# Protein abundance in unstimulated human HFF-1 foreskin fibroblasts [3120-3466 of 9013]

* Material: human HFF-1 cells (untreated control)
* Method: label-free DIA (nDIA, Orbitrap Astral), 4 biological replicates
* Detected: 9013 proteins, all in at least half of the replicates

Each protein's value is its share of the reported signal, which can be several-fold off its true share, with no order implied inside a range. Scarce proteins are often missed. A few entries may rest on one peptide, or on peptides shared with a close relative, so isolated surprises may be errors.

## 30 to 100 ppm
Gene	Accession
ACADS	P16219
ACAP2	Q15057
ACE	P12821
AGTRAP	Q6RW13
AHCTF1	Q8WYP5
AIFM2	Q9BRQ8
ALDH3B1	P43353
ALG1	Q9BT22
ALG2	Q9H553
ANKRD17	O75179
ANTXR1	Q9H6X2
AP1S1	P61966
APIP	Q96GX9
AQR	O60306
ARAP1	Q96P48
ARFGAP3	Q9NP61
ARGLU1	Q9NWB6
ARL6IP4	Q66PJ3
ARSB	P15848
ATG9A	Q7Z3C6
ATP1B1	P05026
ATP6V0D2	Q8N8Y2
ATP7A	Q04656
BCAS2	O75934
BCKDK	O14874
BCS1L	Q9Y276
BMS1	Q14692
BRD4	O60885
CASP6	P55212
CASP7	P55210
CBFB	Q13951
CBS	P35520
CCDC9	Q9Y3X0
CDC42EP4	Q9H3Q1
CDH13	P55290
CDK4	P11802
CDS2	O95674
CEP44	Q9C0F1
CHMP3	Q9Y3E7
CLCC1	Q96S66
CLUH	O75153
COG5	Q9UP83
COG7	P83436
COL18A1	P39060
COPZ2	Q9P299
CROCC	Q5TZA2
CSTF1	Q05048
CTR9	Q6PD62
CYB5R2	Q6BCY4
DCTN5	Q9BTE1
DDR2	Q16832
DDX56	Q9NY93
DIP2A	Q14689
DNAJB2	P25686
DNAJB4	Q9UDY4
DNMBP	Q6XZF7
DNMT1	P26358
DOHH	Q9BU89
EARS2	Q5JPH6
EED	O75530
EI24	O14681
EIPR1	Q53HC9
EMC4	Q5J8M3
EML1	O00423
EML2	O95834
EOGT	Q5NDL2
ETFDH	Q16134
EXOC5	O00471
EXOSC3	Q9NQT5
FAM162A	Q96A26
FERMT1	Q9BQL6
FTL	P02792
FTSJ1	Q9UET6
GADD45GIP1	Q8TAE8
GEMIN4	P57678
GEMIN5	Q8TEQ6
GIT1	Q9Y2X7
GK	P32189
GLRX5	Q86SX6
GOLGA4	Q13439
GOLGA5	Q8TBA6
GPALPP1	Q8IXQ4
GPN3	Q9UHW5
GPX3	P22352
GRIPAP1	Q4V328
GRSF1	Q12849
GSTZ1	O43708
GTF2A1	P52655
GTF2B	Q00403
GTF3C2	Q8WUA4
H6PD	O95479
HECTD3	Q5T447
HIF1AN	Q9NWT6
HIKESHI	Q53FT3
HOMER1	Q86YM7
HSPA13	P48723
HSPA14	Q0VDF9
ILKAP	Q9H0C8
IMPDH1	P20839
INPPL1	O15357
IRAG1	Q9Y6F6
IST1	P53990
ITGA4	P13612
KCNH2	Q12809
KCTD12	Q96CX2
KPNA1	P52294
LAMTOR2	Q9Y2Q5
LDAH	Q9H6V9
LLGL1	Q15334
LOC102724159	A0A0B4J2E5
LRSAM1	Q6UWE0
LYAR	Q9NX58
MAP2K3	P46734
MAPK9	P45984
MAPRE3	Q9UPY8
MED15	Q96RN5
METTL3	Q86U44
MFN2	O95140
MICALL1	Q8N3F8
MOCS2	O96007
MRPL14	Q6P1L8
MRPL2	Q5T653
MRPL24	Q96A35
MRPL38	Q96DV4
MRPL4	Q9BYD3
MRPS17	Q9Y2R5
MRRF	Q96E11
MTHFD2	P13995
MVK	Q03426
MX1	P20591
MYCBP2	O75592
NCAPH	Q15003
NCOA5	Q9HCD5
NDUFAF3	Q9BU61
NFKB1	P19838
NFYC	Q13952
NOTCH2	Q04721
NUP35	Q8NFH5
OCRL	Q01968
OSBPL8	Q9BZF1
PACSIN3	Q9UKS6
PAM16	Q9Y3D7
PAPOLA	P51003
PCID2	Q5JVF3
PDCD11	Q14690
PDE5A	O76074
PELO	Q9BRX2
PGR	P06401
PHF23	Q9BUL5
PHF6	Q8IWS0
PLCG1	P19174
POGLUT1	Q8NBL1
POLR2J2	Q9GZM3
POLR2L	P62875
POP1	Q99575
PPP1R10	Q96QC0
PPP1R8	Q12972
PPP1R9B	Q96SB3
PPP6R3	Q5H9R7
PRTFDC1	Q9NRG1
PSG5	Q15238
PTCD3	Q96EY7
PTRH2	Q9Y3E5
PURB	Q96QR8
RAB27A	P51159
RBM12	Q9NTZ6
RBM15	Q96T37
RBM34	P42696
RFT1	Q96AA3
RFTN1	Q14699
RFX1	P22670
RNASEH2C	Q8TDP1
RPA2	P15927
RPAP3	Q9H6T3
RRM2B	Q7LG56
RTL8A	Q9BWD3
SCAMP1	O15126
SCIN	Q9Y6U3
SCRN3	Q0VDG4
SELENOM	Q8WWX9
SH2D4A	Q9H788
SH3PXD2B	A1X283
SIPA1L1	O43166
SLC30A1	Q9Y6M5
SLC30A7	Q8NEW0
SLC39A14	Q15043
SMAD2	Q15796
SNF8	Q96H20
SNRNP40	Q96DI7
SNX29	Q8TEQ0
SPIN1	Q9Y657
SRSF5	Q13243
STAG2	Q8N3U4
STAT5A	P42229
STEAP3	Q658P3
STING1	Q86WV6
STK3	Q13188
SURF6	O75683
SYNPO2	Q9UMS6
SZRD1	Q7Z422
TACC1	O75410
TAP1	Q03518
TATDN1	Q6P1N9
TBC1D10B	Q4KMP7
TBC1D5	Q92609
TCEAL3	Q969E4
THOC6	Q86W42
THUMPD3	Q9BV44
TMEM160	Q9NX00
TMEM205	Q6UW68
TMEM35A	Q53FP2
TMEM87A	Q8NBN3
TRIO	O75962
TRIP12	Q14669
TSR1	Q2NL82
TTC9C	Q8N5M4
TYMP	P19971
UBE2Q2	Q8WVN8
UBE3A	Q05086
UBXN6	Q9BZV1
UCHL5	Q9Y5K5
USP24	Q9UPU5
UTP14A	Q9BVJ6
UTP18	Q9Y5J1
VCAN	P13611
VCPIP1	Q96JH7
VPS52	Q8N1B4
WDR12	Q9GZL7
WDR3	Q9UNX4
WLS	Q5T9L3
XPO6	Q96QU8
XRN1	Q8IZH2
YY1	P25490
ZC2HC1A	Q96GY0
ZC3H11A	O75152
ZC3HAV1L	Q96H79

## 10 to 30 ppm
Gene	Accession
ABHD11	Q8NFV4
ABRAXAS2	Q15018
ACOT8	O14734
ALDH16A1	Q8IZ83
ALG5	Q9Y673
ANO6	Q4KMQ2
APLP2	Q06481
APOBEC3F	Q8IUX4
ARHGEF40	Q8TER5
ATL1	Q8WXF7
BCR	P11274
CACNA2D1	P54289
CADM1	Q9BY67
CDKN2AIP	Q9NXV6
CHMP5	Q9NZZ3
CMTM6	Q9NX76
COMMD7	Q86VX2
CTSK	P43235
CUL7	Q14999
DBT	P11182
DDX54	Q8TDD1
DENND10	Q8TCE6
DHX57	Q6P158
DLGAP4	Q9Y2H0
DNAJB12	Q9NXW2
DOCK6	Q96HP0
EHBP1L1	Q8N3D4
ELOVL5	Q9NYP7
FAP	Q12884
FBLIM1	Q8WUP2
FBXL12	Q9NXK8
FBXO22	Q8NEZ5
FN3KRP	Q9HA64
GCDH	Q92947
GOLPH3	Q9H4A6
GPX7	Q96SL4
GSTM1	P09488
HAGH	Q16775
HERC1	Q15751
IDH3G	P51553
INTS11	Q5TA45
KHDRBS3	O75525
LIMCH1	Q9UPQ0
LOXL4	Q96JB6
M6PR	P20645
MAPRE2	Q15555
MMP24	Q9Y5R2
MRPS35	P82673
MTA1	Q13330
MTA3	Q9BTC8
NBAS	A2RRP1
NBN	O60934
NCDN	Q9UBB6
NCKIPSD	Q9NZQ3
NDUFA3	O95167
NDUFA6	P56556
NDUFB7	P17568
NEDD4	P46934
NELFA	Q9H3P2
NIBAN1	Q9BZQ8
NTMT1	Q9BV86
NUBP1	P53384
NUDT2	P50583
OARD1	Q9Y530
PARN	O95453
PARP14	Q460N5
PCDHGB4	Q9UN71
PDLIM2	Q96JY6
PDZD11	Q5EBL8
PEX19	P40855
PIP4K2C	Q8TBX8
PRKAG2	Q9UGJ0
PRPF38B	Q5VTL8
PTDSS1	P48651
PTEN	P60484
PUDP	Q08623
RAB11FIP5	Q9BXF6
RABEP1	Q15276
RAP2C	Q9Y3L5
RBM19	Q9Y4C8
RGPD4	Q7Z3J3
RNF20	Q5VTR2
SCAMP2	O15127
SCO2	O43819
SCOC	Q9UIL1
SDF2	Q99470
SLC52A2	Q9HAB3
SRR	Q9GZT4
STRIP1	Q5VSL9
SVBP	Q8N300
SYNJ2	O15056
TCEAL4	Q96EI5
TEAD1	P28347
TMEM179B	Q7Z7N9
TMEM201	Q5SNT2
TMEM30A	Q9NV96
TMEM87B	Q96K49
TOR1B	O14657
TP53RK	Q96S44
TRMT5	Q32P41
TUBGCP2	Q9BSJ2
TXNIP	Q9H3M7
UPF2	Q9HAU5
UTP15	Q8TED0
UTP4	Q969X6
VAMP5	O95183
VPS45	Q9NRW7
WASHC4	Q2M389
WDR36	Q8NI36
WDR70	Q9NW82
YTHDC1	Q96MU7